FI23909p1 (Sra-1-RA) in Drosophila melanogaster [U3PXB4]

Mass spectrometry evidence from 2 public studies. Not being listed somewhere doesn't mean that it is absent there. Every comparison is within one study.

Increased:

  salm knockdown vs wild type — indirect flight muscles of adult Drosophila melanogaster — 2.7x (n=2)

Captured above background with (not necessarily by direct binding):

  anti-BRP immunoprecipitation vs IgG control — immunoprecipitates from synaptosome preparations of adult Drosophila melanogaster heads — 26x (n=4)

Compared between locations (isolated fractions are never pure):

  jump muscle vs flight muscle — Drosophila melanogaster — 3.3x higher (n=2)